Plasma proteome of Korean older adults with and without sarcopenia (rows 1–249 of 498)

Blood plasma from older Korean adults, followed for two years and classed as never, newly or persistently sarcopenic, was digested without depletion and profiled by data-independent acquisition mass spectrometry. Sarcopenia is the age-related loss of muscle mass, strength and physical performance. Here all participants are combined into one profile of what plasma contains.

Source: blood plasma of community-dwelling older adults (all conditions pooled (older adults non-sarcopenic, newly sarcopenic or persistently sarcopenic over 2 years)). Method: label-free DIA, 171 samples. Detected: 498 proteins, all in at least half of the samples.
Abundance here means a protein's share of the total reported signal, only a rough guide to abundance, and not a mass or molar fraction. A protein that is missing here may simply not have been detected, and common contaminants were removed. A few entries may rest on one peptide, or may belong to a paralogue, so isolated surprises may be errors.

- ALB (Albumin)	550000 ppm
- IGHG3 (Immunoglobulin heavy constant gamma 3)	71000 ppm
- TF (Serotransferrin)	47000 ppm
- IGHG1 (Immunoglobulin heavy constant gamma 1)	32000 ppm
- APOA1 (Apolipoprotein A-I)	31000 ppm
- HP (Haptoglobin)	30000 ppm
- IGKC (Immunoglobulin kappa constant)	28000 ppm
- IGHA2 (Immunoglobulin heavy constant alpha 2 (A2m marker))	17000 ppm
- IGLC2 (Immunoglobulin lambda constant 2)	15000 ppm
- IGHA1 (Immunoglobulin heavy constant alpha 1)	13000 ppm
- A2M (Alpha-2-macroglobulin)	12000 ppm
- SERPINA1 (Alpha-1-antitrypsin)	12000 ppm
- IGHG2 (Immunoglobulin heavy constant gamma 2)	11000 ppm
- FGA (Fibrinogen alpha chain)	11000 ppm
- FGB (Fibrinogen beta chain)	9900 ppm
- HPX (Hemopexin)	7200 ppm
- C3 (Complement C3)	6700 ppm
- FGG (Fibrinogen gamma chain)	6200 ppm
- IGHM (Immunoglobulin heavy constant mu)	5100 ppm
- APOA2 (Apolipoprotein A-II)	4600 ppm
- IGHG4 (Immunoglobulin heavy constant gamma 4)	3400 ppm
- C4A (Complement C4-A)	3100 ppm
- IGHV3-72 (Immunoglobulin heavy variable 3-72)	3000 ppm
- ITIH2 (Inter-alpha-trypsin inhibitor heavy chain H2)	2700 ppm
- GC (Vitamin D-binding protein)	2300 ppm
- APOB (Apolipoprotein B-100)	2200 ppm
- APOC3 (Apolipoprotein C-III)	2100 ppm
- AHSG (Alpha-2-HS-glycoprotein)	2100 ppm
- CP (Ceruloplasmin)	2000 ppm
- VTN (Vitronectin)	2000 ppm
- IGKV3-7 (Probable non-functional immunoglobulin kappa variable 3-7)	2000 ppm
- B4E1Z4 (Complement C2)	1800 ppm
- CFH (Complement factor H)	1800 ppm
- IGLL5 (Immunoglobulin lambda-like polypeptide 5)	1700 ppm
- APOA4 (Apolipoprotein A-IV)	1600 ppm
- KNG1 (Kininogen-1)	1600 ppm
- APOH (Beta-2-glycoprotein 1)	1500 ppm
- AMBP (Protein AMBP)	1500 ppm
- A1BG (Alpha-1B-glycoprotein)	1400 ppm
- F2 (Prothrombin)	1200 ppm
- PLG (Plasminogen)	1200 ppm
- SERPINC1 (Antithrombin-III)	1100 ppm
- IGKV3-20 (Immunoglobulin kappa variable 3-20)	1100 ppm
- FN1 (Fibronectin)	1100 ppm
- IGKV3D-11/IGKV3-11 (Immunoglobulin kappa variable 3D-11)	1100 ppm
- C4BPA (C4b-binding protein alpha chain)	1000 ppm
- IGKV3-15 (Immunoglobulin kappa variable 3-15)	980 ppm
- ORM1 (Alpha-1-acid glycoprotein 1)	880 ppm
- ITIH4 (Inter-alpha-trypsin inhibitor heavy chain H4)	840 ppm
- GSN (Gelsolin)	710 ppm
- AZGP1 (Zinc-alpha-2-glycoprotein)	710 ppm
- CLU (Clusterin)	690 ppm
- APOE (Apolipoprotein E)	640 ppm
- HRG (Histidine-rich glycoprotein)	610 ppm
- ITIH1 (Inter-alpha-trypsin inhibitor heavy chain H1)	590 ppm
- IGLL1 (Immunoglobulin lambda-like polypeptide 1)	570 ppm
- RBP4 (Retinol-binding protein 4)	430 ppm
- LTF (Lactotransferrin)	410 ppm
- F8 (Coagulation factor VIII)	400 ppm
- SERPINA3 (Alpha-1-antichymotrypsin)	390 ppm
- HBD (Hemoglobin subunit delta)	380 ppm
- IGKV2-40/IGKV2D-40 (Immunoglobulin kappa variable 2-40)	360 ppm
- JCHAIN (Immunoglobulin J chain)	350 ppm
- APOC4-APOC2 (Apolipoprotein C-II)	340 ppm
- AFM (Afamin)	340 ppm
- AGT (Angiotensinogen)	340 ppm
- APOD (Apolipoprotein D)	310 ppm
- C7 (Complement component C7)	300 ppm
- TTR (Transthyretin)	290 ppm
- SERPING1 (Plasma protease C1 inhibitor)	280 ppm
- PGLYRP2 (N-acetylmuramoyl-L-alanine amidase)	270 ppm
- C6 (Complement component C6)	260 ppm
- FLNA (Filamin-A)	260 ppm
- CFHR1 (Complement factor H-related protein 1)	260 ppm
- C5 (Complement C5)	260 ppm
- CD5L (CD5 antigen-like)	240 ppm
- SERPINF1 (Pigment epithelium-derived factor)	230 ppm
- LRG1 (Leucine-rich alpha-2-glycoprotein)	230 ppm
- APOM (Apolipoprotein M)	230 ppm
- CFI (Complement factor I)	210 ppm
- C1QC (Complement C1q subcomponent subunit C)	210 ppm
- KLKB1 (Plasma kallikrein)	210 ppm
- IGKV2-30 (Immunoglobulin kappa variable 2-30)	210 ppm
- C1R (Complement C1r subcomponent)	200 ppm
- LUM (Lumican)	200 ppm
- HPR (Haptoglobin-related protein)	190 ppm
- C9 (Complement component C9)	180 ppm
- C1S (Complement C1s subcomponent)	180 ppm
- IGHV3-74 (Immunoglobulin heavy variable 3-74)	170 ppm
- IGHV3-30-3 (Immunoglobulin heavy variable 3-30-3)	160 ppm
- SERPINF2 (Alpha-2-antiplasmin)	150 ppm
- FETUB (Fetuin-B)	130 ppm
- C8A (Complement component C8 alpha chain)	130 ppm
- ORM2 (Alpha-1-acid glycoprotein 2)	130 ppm
- PON1 (Serum paraoxonase/arylesterase 1)	130 ppm
- PROS1 (Vitamin K-dependent protein S)	120 ppm
- IGHV3-9 (Immunoglobulin heavy variable 3-9)	100 ppm
- IGKV4-1 (Immunoglobulin kappa variable 4-1)	100 ppm
- IGHV3-7 (Immunoglobulin heavy variable 3-7)	100 ppm
- LPA (Apolipoprotein(a))	100 ppm
- FBLN1 (Fibulin-1)	100 ppm
- HABP2 (Factor VII-activating protease)	99 ppm
- SAA4 (Serum amyloid A-4 protein)	98 ppm
- USP15 (Ubiquitin carboxyl-terminal hydrolase 15)	96 ppm
- PPBP (Platelet basic protein)	87 ppm
- SERPIND1 (Heparin cofactor 2)	85 ppm
- IGHV4-4 (Immunoglobulin heavy variable 4-4)	84 ppm
- IGLV3-25 (Immunoglobulin lambda variable 3-25)	83 ppm
- IGHV6-1 (Immunoglobulin heavy variable 6-1)	78 ppm
- F12 (Coagulation factor XII)	76 ppm
- IGLV3-19 (Immunoglobulin lambda variable 3-19)	76 ppm
- IGHV3-49 (Immunoglobulin heavy variable 3-49)	75 ppm
- IGLV1-40 (Immunoglobulin lambda variable 1-40)	73 ppm
- C8B (Complement component C8 beta chain)	71 ppm
- ALB	71 ppm
- APOC1 (Apolipoprotein C-I)	68 ppm
- IGKV1D-33/IGKV1-33 (Immunoglobulin kappa variable 1D-33)	68 ppm
- CLEC3B (Tetranectin)	67 ppm
- C1QB (Complement C1q B chain)	65 ppm
- IGKV1-8 (Immunoglobulin kappa variable 1-8)	65 ppm
- ECM1 (Extracellular matrix protein 1)	65 ppm
- F13B (Coagulation factor XIII B chain)	63 ppm
- IGKV1-17 (Immunoglobulin kappa variable 1-17)	60 ppm
- IGHV1-18 (Immunoglobulin heavy variable 1-18)	57 ppm
- IGKV1-39/IGKV1D-39 (Immunoglobulin kappa variable 1-39)	56 ppm
- APCS (Serum amyloid P-component)	55 ppm
- ITIH3 (Inter-alpha-trypsin inhibitor heavy chain H3)	55 ppm
- F10 (Coagulation factor X)	53 ppm
- IGHV3-43 (Immunoglobulin heavy variable 3-43)	51 ppm
- IGFALS (Insulin-like growth factor-binding protein complex acid labile subunit)	51 ppm
- ATRN (Attractin)	50 ppm
- IGLV2-8 (Immunoglobulin lambda variable 2-8)	49 ppm
- C8G (Complement component C8 gamma chain)	43 ppm
- C4BPB (C4b-binding protein beta chain)	42 ppm
- S100A9 (Protein S100-A9)	41 ppm
- ACTG1 (Actin, cytoplasmic 2)	40 ppm
- IGLV8-61 (Immunoglobulin lambda variable 8-61)	39 ppm
- PF4V1 (Platelet factor 4 variant)	39 ppm
- IGHV1-69 (Immunoglobulin heavy variable 1-69)	39 ppm
- FCGR3B	38 ppm
- VCAM1 (Vascular cell adhesion protein 1)	38 ppm
- C4B (Complement C4-B)	36 ppm
- C2 (Complement C2)	36 ppm
- IGHV1-3 (Immunoglobulin heavy variable 1-3)	35 ppm
- GPLD1 (Phosphatidylinositol-glycan-specific phospholipase D)	34 ppm
- CPN2 (Carboxypeptidase N subunit 2)	33 ppm
- SERPINA10 (Protein Z-dependent protease inhibitor)	33 ppm
- CPN1 (Carboxypeptidase N catalytic chain)	33 ppm
- S100A8 (Protein S100-A8)	32 ppm
- IGLC7 (Immunoglobulin lambda constant 7)	32 ppm
- IGLV1-47 (Immunoglobulin lambda variable 1-47)	31 ppm
- EFEMP1 (EGF-containing fibulin-like extracellular matrix protein 1)	31 ppm
- VWF (von Willebrand factor)	31 ppm
- IGKV2D-24/IGKV2-24 (Probable non-functional immunoglobulin kappa variable 2D-24)	31 ppm
- CFP (Properdin)	31 ppm
- HGFAC (Hepatocyte growth factor activator serine protease)	30 ppm
- IGHV2-70D (Immunoglobulin heavy variable 2-70D)	30 ppm
- IGKV2D-29/IGKV2-29 (Immunoglobulin kappa variable 2D-29)	29 ppm
- F9 (Coagulation factor IX)	29 ppm
- HSPA8 (Heat shock cognate 71 kDa protein)	28 ppm
- CFHR2 (Complement factor H related 2)	28 ppm
- IGLV2-18 (Immunoglobulin lambda variable 2-18)	27 ppm
- LYZ (Lysozyme C)	26 ppm
- SERPINA7 (Thyroxine-binding globulin)	26 ppm
- TLN1 (Talin-1)	25 ppm
- MST1 (Hepatocyte growth factor-like protein)	25 ppm
- IGHV5-51 (Immunoglobulin heavy variable 5-51)	24 ppm
- PRDX2 (Peroxiredoxin-2)	24 ppm
- IGF2R (Cation-independent mannose-6-phosphate receptor)	23 ppm
- F5 (Coagulation factor V)	23 ppm
- LGALS3BP (Galectin-3-binding protein)	23 ppm
- F11 (Coagulation factor XI)	23 ppm
- THBS1 (Thrombospondin-1)	22 ppm
- CD163 (Scavenger receptor cysteine-rich type 1 protein M130)	21 ppm
- SHBG (Sex hormone-binding globulin)	21 ppm
- IGLC6 (Immunoglobulin lambda constant 6)	19 ppm
- SELENOP (Selenoprotein P)	18 ppm
- IGKV1-5 (Immunoglobulin kappa variable 1-5)	18 ppm
- F13A1 (Coagulation factor XIII A chain)	18 ppm
- MASP1 (Mannan-binding lectin serine protease 1)	18 ppm
- TGFBI (Transforming growth factor-beta-induced protein ig-h3)	17 ppm
- PFN1 (Profilin-1)	17 ppm
- FCN3 (Ficolin-3)	17 ppm
- HSPG2 (Basement membrane-specific heparan sulfate proteoglycan core protein)	17 ppm
- IGHV4-34 (Immunoglobulin heavy variable 4-34)	17 ppm
- GPX3 (Glutathione peroxidase 3)	16 ppm
- APOL1 (Apolipoprotein L1)	16 ppm
- IGFBP3 (Insulin-like growth factor-binding protein 3)	16 ppm
- FCGBP (IgGFc-binding protein)	16 ppm
- COL6A3 (Collagen alpha-3(VI) chain)	16 ppm
- IGHV4-28 (Immunoglobulin heavy variable 4-28)	15 ppm
- MASP2 (Mannan-binding lectin serine protease 2)	15 ppm
- MAN2A1 (Alpha-mannosidase 2)	15 ppm
- CRTAC1 (Cartilage acidic protein 1)	15 ppm
- QSOX1 (Sulfhydryl oxidase 1)	15 ppm
- CD14 (Monocyte differentiation antigen CD14)	15 ppm
- PTGDS (Prostaglandin-H2 D-isomerase)	15 ppm
- PZP (Pregnancy zone protein)	15 ppm
- CFL1 (Cofilin-1)	15 ppm
- IGHV3-13 (Immunoglobulin heavy variable 3-13)	15 ppm
- CPB2 (Carboxypeptidase B2)	14 ppm
- CST3 (Cystatin-C)	14 ppm
- IGLV3-9 (Immunoglobulin lambda variable 3-9)	13 ppm
- CFHR4 (Complement factor H-related protein 4)	13 ppm
- BTD (Biotinidase)	13 ppm
- ABCB9 (ABC-type oligopeptide transporter ABCB9)	13 ppm
- CNDP1 (Beta-Ala-His dipeptidase)	13 ppm
- LCAT (Phosphatidylcholine-sterol acyltransferase)	13 ppm
- PRG4 (Proteoglycan 4)	12 ppm
- IGKV6D-21 (Immunoglobulin kappa variable 6D-21)	12 ppm
- SERPINA6 (Corticosteroid-binding globulin)	12 ppm
- ABCA1 (Phospholipid-transporting ATPase ABCA1)	11 ppm
- C1QA (Complement C1q subcomponent subunit A)	11 ppm
- TNXB (Tenascin XB)	11 ppm
- IGLV3-16 (Immunoglobulin lambda variable 3-16)	11 ppm
- LCP1 (Plastin-2)	10 ppm
- CDH5 (Cadherin-5)	10 ppm
- SERPINA4 (Kallistatin)	9.5 ppm
- GAPDH (Glyceraldehyde-3-phosphate dehydrogenase)	9.4 ppm
- SAA1 (Serum amyloid A-1 protein)	9.3 ppm
- APOF (Apolipoprotein F)	9.3 ppm
- PF4 (Platelet factor 4)	9.2 ppm
- IGKV1D-13/IGKV1-13 (Immunoglobulin kappa variable 1D-13)	9 ppm
- DEFA1/DEFA3 (Neutrophil defensin 1)	8.8 ppm
- LBP (Lipopolysaccharide-binding protein)	8.7 ppm
- B2M (Beta-2-microglobulin)	8.7 ppm
- IGHD (Immunoglobulin heavy constant delta)	8.7 ppm
- IGLC3 (Immunoglobulin lambda constant 3)	8.6 ppm
- NAXE (NAD(P)H-hydrate epimerase)	8.4 ppm
- THBS4 (Thrombospondin-4)	8.4 ppm
- C1RL (Complement C1r subcomponent-like protein)	8.3 ppm
- COMP (Cartilage oligomeric matrix protein)	8.3 ppm
- IGKV1-16 (Immunoglobulin kappa variable 1-16)	8.2 ppm
- CFHR5 (Complement factor H-related protein 5)	8.1 ppm
- CFD (Complement factor D)	8 ppm
- SERPINA5 (Plasma serine protease inhibitor)	8 ppm
- IGHV3-15 (Immunoglobulin heavy variable 3-15)	7.9 ppm
- PRDX1 (Peroxiredoxin-1)	7.8 ppm
- PROC (Vitamin K-dependent protein C)	7.7 ppm
- FCGR3A (Low affinity immunoglobulin gamma Fc region receptor III-A)	7.7 ppm
- VCL (Vinculin)	7.4 ppm
- LRP1 (Prolow-density lipoprotein receptor-related protein 1)	7.3 ppm
- IGHV3OR16-12 (Immunoglobulin heavy variable 3/OR16-12 (non-functional))	7.1 ppm
- IGHV3-38 (Probable non-functional immunoglobulin heavy variable 3-38)	7.1 ppm
- HMCN1 (Hemicentin-1)	6.8 ppm
- TMSB4X (Thymosin beta-4)	6.8 ppm
- PKM (Pyruvate kinase PKM)	6.6 ppm
- TFRC (Transferrin receptor protein 1)	6.6 ppm
- IGF2 (Insulin-like growth factor 2)	6.3 ppm

The list is led by albumin, immunoglobulins, transferrin, haptoglobin, apolipoproteins, fibrinogen chains and complement factors, the classic high-abundance plasma proteins. Because the plasma was not depleted, low-abundance signalling proteins are largely beyond reach.